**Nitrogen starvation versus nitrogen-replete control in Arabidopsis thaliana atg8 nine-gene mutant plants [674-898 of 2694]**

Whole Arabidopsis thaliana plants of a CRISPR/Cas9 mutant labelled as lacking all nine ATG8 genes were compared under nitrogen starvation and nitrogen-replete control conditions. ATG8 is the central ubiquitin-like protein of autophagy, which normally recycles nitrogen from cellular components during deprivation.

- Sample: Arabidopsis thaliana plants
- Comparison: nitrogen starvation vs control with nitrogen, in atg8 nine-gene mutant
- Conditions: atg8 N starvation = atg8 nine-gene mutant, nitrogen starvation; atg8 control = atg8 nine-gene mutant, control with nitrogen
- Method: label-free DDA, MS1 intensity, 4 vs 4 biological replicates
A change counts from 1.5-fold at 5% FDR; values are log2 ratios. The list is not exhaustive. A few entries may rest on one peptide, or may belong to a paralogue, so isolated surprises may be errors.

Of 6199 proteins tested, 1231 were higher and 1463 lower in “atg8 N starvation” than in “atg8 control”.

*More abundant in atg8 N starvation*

| gene name | accession | description | log2 ratio | replicates agreeing |
| --- | --- | --- | --- | --- |
| UGT72B3 | Q9LNI1 | UDP-glycosyltransferase 72B3 | +1.9 | 4/4 |
| UGE4 | Q9C7W7 | UDP-glucose 4-epimerase 4 | +1.9 | 4/4 |
| SUC1 | Q39232 | Sucrose transport protein SUC1 | +1.8 | 4/4 |
| At5g15870 | AT5G15870 | glucan endo-1,3-beta-D-glucosidase | +1.8 | 4/4 |
| VTI12 | Q9SEL5 | Vesicle transport v-SNARE 12 | +1.8 | 4/4 |
| CDC48D | Q9SCN8 | Cell division control protein 48 homolog D | +1.8 | 4/4 |
| At2g39420 | AT2G39420 | Putative phospholipase | +1.8 | 4/4 |
| NFYB2 | Q9FGJ3 | Nuclear transcription factor Y subunit B-2 | +1.8 | 4/4 |
| At1g28680 | AT1G28680 | COUMARIN SYNTHASE | +1.8 | 4/4 |
| At1g45150 | AT1G45150 | Alpha-1,6-mannosyl-glycoprotein 2-beta-N-acetylglucosaminyltransferase | +1.8 | 4/4 |
| GCP2 | Q9C5H9 | Gamma-tubulin complex component 2 | +1.8 | 4/4 |
| CWINV6 | Q8W4S6 | Beta-fructofuranosidase, insoluble isoenzyme CWINV6 | +1.8 | 4/4 |
| HMT3 | Q8LAX0 | Homocysteine S-methyltransferase 3 | +1.8 | 4/4 |
| SCPL4 | Q9CAU4 | Serine carboxypeptidase-like 4 | +1.8 | 4/4 |
| At5g66910 | Q9FKZ0 | Probable disease resistance protein At5g66910 | +1.8 | 4/4 |
| FAMT | Q9FYC4 | Farnesoic acid carboxyl-O-methyltransferase | +1.8 | 4/4 |
| DIN4 | Q9LDY2 | 2-oxoisovalerate dehydrogenase subunit beta 2, mitochondrial | +1.8 | 4/4 |
| At1g20760 | AT1G20760 | Arabidopsis thaliana EH domain containing protein 1 | +1.8 | 4/4 |
| STY8 | O22558 | Serine/threonine-protein kinase STY8 | +1.8 | 4/4 |
| SGPP | Q9ZVJ5 | Haloacid dehalogenase-like hydrolase domain-containing protein Sgpp | +1.8 | 4/4 |
| BGLU21 | Q9C525 | Beta-glucosidase 21 | +1.8 | 4/4 |
| AT5G36080.1 | AT5G36080.1 |  | +1.8 | 4/4 |
| At3g08840 | AT3G08840 | D-alanine-D-alanine ligase family | +1.8 | 4/4 |
| HIPL2 | Q94F08 | HIPL2 protein | +1.8 | 4/4 |
| At5g52882 | AT5G52882 | AT5G52882 protein | +1.8 | 4/4 |
| BGLU22 | Q9C8Y9 | Beta-glucosidase 22 | +1.8 | 4/4 |
| At1g67360 | Q9FYF7 | REF/SRPP-like protein At1g67360 | +1.7 | 4/4 |
| SYP121 | Q9ZSD4 | Syntaxin-121 | +1.7 | 4/4 |
| UGT72B1 | Q9M156 | UDP-glycosyltransferase 72B1 | +1.7 | 4/4 |
| GSTU7 | Q9ZW24 | Glutathione S-transferase U7 | +1.7 | 4/4 |
| VTE4 | Q9ZSK1 | Tocopherol O-methyltransferase, chloroplastic | +1.7 | 4/4 |
| At5g01670 | AT5G01670 | At5g01670 | +1.7 | 4/4 |
| MSSP2 | Q8LPQ8 | Monosaccharide-sensing protein 2 | +1.7 | 4/4 |
| MLP31 | Q941R6 | MLP-like protein 31 | +1.7 | 4/4 |
| TPR2 | Q9LRZ0 | Topless-related protein 2 | +1.7 | 4/4 |
| At3g51330 | AT3G51330 | Eukaryotic aspartyl protease family protein | +1.7 | 4/4 |
| FAD-OXR | Q9SUC6 | Berberine bridge enzyme-like 22 | +1.7 | 4/4 |
| At2g17845 | AT2G17845 | NAD(P)-binding Rossmann-fold superfamily protein | +1.7 | 4/4 |
| UGT79B2 | Q9T080 | UDP-glycosyltransferase 79B2 | +1.7 | 4/4 |
| PIMT1 | Q42539 | Protein-L-isoaspartate O-methyltransferase 1 | +1.7 | 4/4 |
| MES9 | O23171 | Methylesterase 9 | +1.7 | 4/4 |
| At1g15410 | AT1G15410 | Uncharacterized protein At1g15410 | +1.7 | 4/4 |
| HSR4 | Q8VZG2 | Protein HYPER-SENSITIVITY-RELATED 4 | +1.7 | 4/4 |
| CAR8 | O49303 | Protein C2-DOMAIN ABA-RELATED 8 | +1.7 | 4/4 |
| At1g56140 | C0LGH3 | Probable LRR receptor-like serine/threonine-protein kinase At1g56140 | +1.7 | 4/4 |
| PP16-1 | Q9M2T2 | 16 kDa phloem protein 1 | +1.7 | 4/4 |
| NAPRT2 | Q84WV8 | Nicotinate phosphoribosyltransferase 2 | +1.7 | 4/4 |
| TPK1 | B9DGU7 | Thiamine pyrophosphokinase 1 | +1.6 | 4/4 |
| GCS2 | Q84M89 | Alpha-glucosidase 2 | +1.6 | 4/4 |
| At1g48210 | AT1G48210 | Protein kinase superfamily protein | +1.6 | 4/4 |
| At4g13180 | AT4G13180 | Uncharacterized protein | +1.6 | 4/4 |
| TOM1 | Q9FEG2 | Tobamovirus multiplication protein 1 | +1.6 | 4/4 |
| At2g23540 | O80470 | GDSL esterase/lipase At2g23540 | +1.6 | 4/4 |
| At5g18200 | Q9FK51 | ADP-glucose phosphorylase | +1.6 | 4/4 |
| SAL3 | Q8GY63 | Probable 3'(2'),5'-bisphosphate nucleotidase 3 | +1.6 | 4/4 |
| OPR1 | Q8LAH7 | 12-oxophytodienoate reductase 1 | +1.6 | 4/4 |
| UGT85A1 | Q9SK82 | UDP-glycosyltransferase 85A1 | +1.6 | 4/4 |
| PER54 | Q9FG34 | Peroxidase 54 | +1.6 | 4/4 |
| OPR2 | Q8GYB8 | 12-oxophytodienoate reductase 2 | +1.6 | 4/4 |
| At5g64500 | Q9FLG8 | Probable sphingolipid transporter spinster homolog 2 | +1.6 | 4/4 |
| At3g25290 | Q9LSE7 | Cytochrome b561 and DOMON domain-containing protein At3g25290 | +1.6 | 4/4 |
| At3g11780 | AT3G11780 | MD-2-related lipid recognition domain-containing protein / ML domain-containing protein | +1.6 | 4/4 |
| EDS1 | Q9SU72 | Protein EDS1 | +1.6 | 4/4 |
| At1g22280 | Q9LME4 | Probable protein phosphatase 2C 9 | +1.6 | 4/4 |
| At4g23420 | AT4G23420 | NAD(P)-binding Rossmann-fold superfamily protein | +1.6 | 4/4 |
| ILL4 | O04373 | IAA-amino acid hydrolase ILR1-like 4 | +1.6 | 4/4 |
| At1g15790 | AT1G15790 | F7H2.13 protein | +1.6 | 4/4 |
| At3g58530 | Q8LB33 | F-box protein At3g58530 | +1.6 | 4/4 |
| AAO3 | Q7G9P4 | Abscisic-aldehyde oxidase | +1.6 | 4/4 |
| At4g31130 | AT4G31130 | (thale cress) hypothetical protein | +1.6 | 4/4 |
| MNS1 | Q9C512 | Mannosyl-oligosaccharide 1,2-alpha-mannosidase MNS1 | +1.6 | 4/4 |
| At1g09480 | AT1G09480 | NAD(P)-binding Rossmann-fold superfamily protein | +1.6 | 4/4 |
| JAL34 | O04310 | Jacalin-related lectin 34 | +1.6 | 4/4 |
| CCR1 | Q9S9N9 | Cinnamoyl-CoA reductase 1 | +1.6 | 4/4 |
| ATG5 | Q9FFI2 | Autophagy protein 5 | +1.6 | 4/4 |
| PAL4 | Q9SS45 | Phenylalanine ammonia-lyase 4 | +1.6 | 4/4 |
| CATHB2 | Q93VC9 | Cathepsin B-like protease 2 | +1.6 | 4/4 |
| TGA2 | P43273 | Transcription factor TGA2 | +1.6 | 4/4 |
| UGT76C4 | Q9FI98 | UDP-glycosyltransferase 76C4 | +1.6 | 4/4 |
| At3g08890 | AT3G08890 | DUF538 family protein | +1.6 | 4/4 |
| At2g30720 | AT2G30720 | Uncharacterized protein At2g30720 | +1.6 | 4/4 |
| At3g04490 | AT3G04490 | Exportin-4 | +1.6 | 4/4 |
| EULS3 | Q945P1 | Ricin B-like lectin EULS3 | +1.6 | 4/4 |
| ACT | Q9FNP9 | Agmatine coumaroyltransferase | +1.6 | 4/4 |
| WNK4 | Q9LVL5 | Probable serine/threonine-protein kinase WNK4 | +1.6 | 4/4 |
| PP16-2 | Q9C8S6 | 16 kDa phloem protein 2 | +1.6 | 4/4 |
| ATG7 | Q94CD5 | Ubiquitin-like modifier-activating enzyme atg7 | +1.6 | 4/4 |
| PGM | Q8GY96 | Phosphoglycerate mutase-like protein | +1.6 | 4/4 |
| At3g51350 | AT3G51350 | Eukaryotic aspartyl protease family protein | +1.5 | 4/4 |
| EDR2 | F4JSE7 | Protein ENHANCED DISEASE RESISTANCE 2 | +1.5 | 4/4 |
| TTM2 | Q9C664 | Inorganic pyrophosphatase TTM2 | +1.5 | 4/4 |
| PLDGAMMA1 | Q9T053 | Phospholipase D gamma 1 | +1.5 | 4/4 |
| CIP1 | F4JZY1 | COP1-interactive protein 1 | +1.5 | 4/4 |
| SRP-54B | P49966 | Signal recognition particle subunit SRP54 2 | +1.5 | 4/4 |
| CXE2 | Q9SX78 | Probable carboxylesterase 2 | +1.5 | 4/4 |
| At5g12120 | AT5G12120 | (thale cress) hypothetical protein | +1.5 | 4/4 |
| FSD1 | P21276 | Superoxide dismutase [Fe] 1, chloroplastic | +1.5 | 4/4 |
| SOT12 | P52839 | Cytosolic sulfotransferase 12 | +1.5 | 4/4 |
| GSTU14 | Q9FUT1 | Glutathione S-transferase U14 | +1.5 | 4/4 |
| AT5G54870.1 | AT5G54870.1 |  | +1.5 | 4/4 |
| MRSA2 | Q9LY15 | Peptide methionine sulfoxide reductase A2 | +1.5 | 4/4 |
| BGLU18 | Q9SE50 | Beta-D-glucopyranosyl abscisate beta-glucosidase | +1.5 | 4/4 |
| CYP705A12 | Q9FH67 | Cytochrome P450 705A12 | +1.5 | 4/4 |
| AT1G70490.2 | AT1G70490.2 |  | +1.5 | 4/4 |
| 2ODDC23.1 | Q84MB6 | Homoarginine-6-hydroxylase 2-ODD-C23.1 | +1.5 | 4/4 |
| At5g17000 | AT5G17000 | 2-alkenal reductase [NAD(P)(+)] | +1.5 | 4/4 |
| UXS6 | Q9ZV36 | UDP-glucuronic acid decarboxylase 6 | +1.5 | 4/4 |
| At5g40190 | AT5G40190 | RNA ligase/cyclic nucleotide phosphodiesterase family protein | +1.5 | 4/4 |
| GLO5 | O49506 | Glycolate oxidase 3 | +1.5 | 4/4 |
| At3g25400 | AT3G25400 | dCTP pyrophosphatase 1 | +1.5 | 4/4 |
| FTSH10 | Q8VZI8 | ATP-dependent zinc metalloprotease FTSH 10, mitochondrial | +1.5 | 4/4 |
| KOC1 | Q8RWX4 | Protein KINASE OF THE OUTER CHLOROPLAST MEMBRANE 1 | +1.5 | 4/4 |
| OS9 | Q8GWH3 | Protein OS-9 homolog | +1.5 | 4/4 |

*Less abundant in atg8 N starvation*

| gene | accession | protein name | log2 ratio | replicates agreeing |
| --- | --- | --- | --- | --- |
| At3g55800 | P46283 | Sedoheptulose-1,7-bisphosphatase, chloroplastic | -2.5 | 4/4 |
| FLN2 | F4I0K2 | Fructokinase-like 2, chloroplastic | -2.5 | 4/4 |
| At4g12600 | AT4G12600 | Ribosomal protein L7Ae/L30e/S12e/Gadd45 family protein | -2.5 | 4/4 |
| At1g06690 | Q94A68 | Uncharacterized oxidoreductase At1g06690, chloroplastic | -2.5 | 2/2 |
| PPA4 | Q9LFF9 | Soluble inorganic pyrophosphatase 4 | -2.5 | 4/4 |
| rpl20 | P56794 | Large ribosomal subunit protein bL20c | -2.5 | 4/4 |
| AHASS2 | Q9FFF4 | Acetolactate synthase small subunit 2, chloroplastic | -2.5 | 4/4 |
| PES | Q9LYK7 | Pescadillo homolog | -2.5 | 3/3 |
| CBF5 | Q9LD90 | H/ACA ribonucleoprotein complex subunit 4 | -2.5 | 4/4 |
| GET3B | A1L4Y1 | ATPase GET3B | -2.5 | 4/4 |
| PTEN2A | Q9LT75 | Phosphatidylinositol 3,4,5-trisphosphate 3-phosphatase and protein-tyrosine-phosphatase PTEN2A | -2.5 | 4/4 |
| MBS2 | Q9FFD8 | Protein METHYLENE BLUE SENSITIVITY 2 | -2.4 | 4/4 |
| NUCL1 | Q9FVQ1 | Nucleolin 1 | -2.4 | 4/4 |
| CP33 | Q39061 | RNA-binding protein CP33, chloroplastic | -2.4 | 4/4 |
| RPL29 | Q9FJP3 | Large ribosomal subunit protein uL29c | -2.4 | 4/4 |
| CHLI1 | P16127 | Magnesium-chelatase subunit ChlI-1, chloroplastic | -2.4 | 4/4 |
| At2g20490 | Q93XX8 | H/ACA ribonucleoprotein complex subunit 3-like protein | -2.4 | 4/4 |
| PIP2-3 | P30302 | Aquaporin PIP2-3 | -2.4 | 4/4 |
| TIG | Q8S9L5 | Trigger factor-like protein TIG, Chloroplastic | -2.4 | 4/4 |
| TOM6 | Q9XIA7 | Mitochondrial import receptor subunit TOM6 homolog | -2.4 | 4/4 |
| At5g26280 | AT5G26280 | AT5g26280/T19G15_130 | -2.4 | 4/4 |
| AZI1 | Q9SU35 | pEARLI1-like lipid transfer protein 1 | -2.4 | 4/4 |
| PAP4 | Q8VYU7 | Purple acid phosphatase 4 | -2.4 | 4/4 |
| At3g11710 | Q9ZPI1 | Lysine--tRNA ligase, cytoplasmic | -2.4 | 4/4 |
| CLPF | Q67Y99 | Clp protease adapter protein ClpF, chloroplastic | -2.4 | 4/4 |
| DDR4 | F4IDY7 | DDT domain-containing protein DDR4 | -2.4 | 4/4 |
| SCPL8 | Q8RUW5 | Serine carboxypeptidase-like 8 | -2.4 | 4/4 |
| CKL3 | Q93Z18 | Casein kinase 1-like protein 3 | -2.4 | 3/3 |
| At1g43560 | Q8L7S9 | Thioredoxin Y2, chloroplastic | -2.4 | 4/4 |
| SR34 | O22315 | Serine/arginine-rich-splicing factor SR34 | -2.4 | 4/4 |
| RH51 | Q9LIH9 | DEAD-box ATP-dependent RNA helicase 51 | -2.4 | 4/4 |
| At5g27560 | AT5G27560 | DUF1995 domain protein, putative (DUF1995) | -2.4 | 4/4 |
| At5g08180 | Q9LEY9 | H/ACA ribonucleoprotein complex subunit 2-like protein | -2.4 | 4/4 |
| FDH | Q570B4 | 3-ketoacyl-CoA synthase 10 | -2.4 | 4/4 |
| At5g11420 | Q9LYE7 | BIIDXI-like protein At5g11420 | -2.4 | 4/4 |
| At2g25670 | AT2G25670 | (thale cress) hypothetical protein | -2.4 | 4/4 |
| MTERF4 | Q9ZT96 | Transcription termination factor MTERF4, chloroplastic | -2.4 | 4/4 |
| ATTI4 | Q8RYE7 | Defensin-like protein 196 | -2.3 | 4/4 |
| At3g59040 | Q9LYT2 | Pentatricopeptide repeat-containing protein At3g59040 | -2.3 | 4/4 |
| NAA10 | Q9FKI4 | N-terminal acetyltransferase A complex catalytic subunit NAA10 | -2.3 | 4/4 |
| GSA2 | Q42522 | Glutamate-1-semialdehyde 2,1-aminomutase 2, chloroplastic | -2.3 | 4/4 |
| FKBP53 | Q93ZG9 | Peptidyl-prolyl cis-trans isomerase FKBP53 | -2.3 | 4/4 |
| SOT11 | Q8RV79 | Cytosolic sulfotransferase 11 | -2.3 | 4/4 |
| CML27 | Q9LE22 | Probable calcium-binding protein CML27 | -2.3 | 4/4 |
| ISPG | F4K0E8 | 4-hydroxy-3-methylbut-2-en-1-yl diphosphate synthase (ferredoxin), chloroplastic | -2.3 | 4/4 |
| At5g60530 | AT5G60530 | Late embryogenesis abundant (LEA) protein-like protein | -2.3 | 4/4 |
| At3g62810 | AT3G62810 | (thale cress) hypothetical protein | -2.3 | 4/4 |
| NRPA2 | F4I366 | DNA-directed RNA polymerase I subunit 2 | -2.3 | 4/4 |
| At3g29240 | AT3G29240 | AT3g29240/MXO21_9 | -2.3 | 2/2 |
| EX2 | Q94AT5 | Protein EXECUTER 2, chloroplastic | -2.3 | 2/2 |
| At1g30720 | Q9SA87 | Berberine bridge enzyme-like 10 | -2.3 | 4/4 |
| THRRS | O04630 | Threonine--tRNA ligase, mitochondrial 1 | -2.3 | 4/4 |
| RPL28 | O22795 | Large ribosomal subunit protein bL28c | -2.3 | 4/4 |
| RPS10 | Q9LK61 | Small ribosomal subunit protein uS10c | -2.3 | 4/4 |
| At1g14710 | AT1G14710 | (thale cress) hypothetical protein | -2.3 | 4/4 |
| atpF | P56759 | ATP synthase subunit b, chloroplastic | -2.3 | 4/4 |
| CPP1 | Q9FN50 | Protein CHAPERONE-LIKE PROTEIN OF POR1, chloroplastic | -2.3 | 2/2 |
| At3g52155 | Q94BY1 | Uncharacterized protein At3g52155, chloroplastic | -2.3 | 4/4 |
| HCF244 | O65502 | Protein HIGH CHLOROPHYLL FLUORESCENCE PHENOTYPE 244, chloroplastic | -2.3 | 4/4 |
| CLMP1 | O48802 | Protein CLMP1 | -2.3 | 4/4 |
| At1g44920 | AT1G44920 | T12C22.21 protein | -2.2 | 4/4 |
| HEME2 | O22886 | Uroporphyrinogen decarboxylase 2, chloroplastic | -2.2 | 4/4 |
| RH52 | Q9M2F9 | DEAD-box ATP-dependent RNA helicase 52 | -2.2 | 4/4 |
| AT5G04895.1 | AT5G04895.1 | ABA overly sensitive 6 | -2.2 | 4/4 |
| GCN2 | Q9LX30 | eIF-2-alpha kinase GCN2 | -2.2 | 4/4 |
| At5g47190 | Q8RXX5 | Large ribosomal subunit protein bL19cy | -2.2 | 4/4 |
| PPAN | Q9ASU7 | Peter Pan-like protein | -2.2 | 2/2 |
| RPI2 | Q9ZU38 | Probable ribose-5-phosphate isomerase 2 | -2.2 | 3/3 |
| ATPC1 | Q01908 | ATP synthase gamma chain 1, chloroplastic | -2.2 | 4/4 |
| AT5G26260.1 | AT5G26260.1 |  | -2.2 | 4/4 |
| At5g04440 | AT5G04440 | (thale cress) hypothetical protein | -2.2 | 4/4 |
| AT4G30720.1 | AT4G30720.1 | PIGMENT DEFECTIVE 327 | -2.2 | 4/4 |
| B'ALPHA | O04375 | Serine/threonine protein phosphatase 2A 57 kDa regulatory subunit B' alpha isoform | -2.2 | 2/2 |
| CFIS2 | Q8GXS3 | Pre-mRNA cleavage factor Im 25 kDa subunit 2 | -2.2 | 4/4 |
| SWA1 | O82266 | Protein SLOW WALKER 1 | -2.2 | 4/4 |
| AT3G23700.1 | AT3G23700.1 | S1 RNA-binding ribosomal protein 1 | -2.2 | 4/4 |
| rpl23-A | P61845 | Large ribosomal subunit protein uL23cz/uL23cy | -2.2 | 4/4 |
| FTSH3 | Q84WU8 | ATP-dependent zinc metalloprotease FTSH 3, mitochondrial | -2.2 | 4/4 |
| CFM3A | F4J2U9 | CRM-domain containing factor CFM3A, chloroplastic/mitochondrial | -2.2 | 4/4 |
| At5g16810 | AT5G16810 | Protein kinase domain-containing protein | -2.2 | 4/4 |
| CPN10-1 | Q9M1C2 | 10 kDa chaperonin 1, chloroplastic | -2.2 | 4/4 |
| BGAL2 | Q9LFA6 | Beta-galactosidase 2 | -2.2 | 2/2 |
| IPMS2 | Q9C550 | 2-isopropylmalate synthase 2, chloroplastic | -2.2 | 4/4 |
| At3g62120 | Q9M1R2 | Proline--tRNA ligase, cytoplasmic | -2.2 | 4/4 |
| LIP1 | Q9ZWT1 | Lipoyl synthase, mitochondrial | -2.2 | 3/3 |
| XYL1 | Q9S7Y7 | Alpha-xylosidase 1 | -2.2 | 4/4 |
| AHK2 | Q9C5U2 | Histidine kinase 2 | -2.2 | 3/3 |
| KTI4 | Q8RXD5 | Kunitz trypsin inhibitor 4 | -2.2 | 4/4 |
| PTAC10 | F4JF21 | Protein PLASTID TRANSCRIPTIONALLY ACTIVE 10 | -2.2 | 4/4 |
| At2g34300 | Q0WT31 | Probable methyltransferase PMT25 | -2.1 | 3/3 |
| SBE3 | D2WL32 | 1,4-alpha-glucan-branching enzyme 3, chloroplastic/amyloplastic | -2.1 | 4/4 |
| At5g24060 | AT5G24060 | Pentatricopeptide repeat (PPR) superfamily protein | -2.1 | 3/3 |
| At5g35180 | AT5G35180 | ENHANCED DISEASE RESISTANCE protein (DUF1336) | -2.1 | 4/4 |
| BGAL1 | Q9SCW1 | Beta-galactosidase 1 | -2.1 | 4/4 |
| At3g07300 | AT3G07300 | Translation initiation factor eIF2B subunit beta | -2.1 | 4/4 |
| At4g18905 | AT4G18905 | Transducin/WD40 repeat-like superfamily protein | -2.1 | 4/4 |
| RH53 | Q9LUW5 | DEAD-box ATP-dependent RNA helicase 53, mitochondrial | -2.1 | 4/4 |
| rps7-A | P61841 | Small ribosomal subunit protein uS7cz/uS7cy | -2.1 | 4/4 |
| HEMC | Q43316 | Porphobilinogen deaminase, chloroplastic | -2.1 | 4/4 |
| PPD2 | Q8VY52 | PsbP domain-containing protein 2, chloroplastic | -2.1 | 4/4 |
| At3g15450 | AT3G15450 | Aluminum induced protein with YGL and LRDR motifs | -2.1 | 4/4 |
| SEC13A | Q9SRI1 | Protein transport protein SEC13 homolog A | -2.1 | 4/4 |
| SUVR2 | Q9FNC7 | Probable inactive histone-lysine N-methyltransferase SUVR2 | -2.1 | 4/4 |
| HEME1 | Q93ZB6 | Uroporphyrinogen decarboxylase 1, chloroplastic | -2.1 | 4/4 |
| HDT2 | Q56WH4 | Histone deacetylase HDT2 | -2.1 | 4/4 |
| RECG1 | F4INA9 | ATP-dependent DNA helicase homolog RECG1, chloroplastic/mitochondrial | -2.1 | 4/4 |
| TIC110 | Q8LPR9 | Protein TIC110, chloroplastic | -2.1 | 4/4 |
| GSTL2 | Q9M2W2 | Glutathione S-transferase L2, chloroplastic | -2.1 | 4/4 |
| At5g24490 | AT5G24490 | 30S ribosomal protein | -2.1 | 4/4 |
| PIFI | Q9LVZ5 | Protein POST-ILLUMINATION CHLOROPHYLL FLUORESCENCE INCREASE, chloroplastic | -2.1 | 4/4 |
| ARL8A | Q8VY57 | ADP-ribosylation factor-like protein 8a | -2.1 | 2/2 |
| TFIIS | Q9ZVH8 | Transcription elongation factor TFIIS | -2.1 | 4/4 |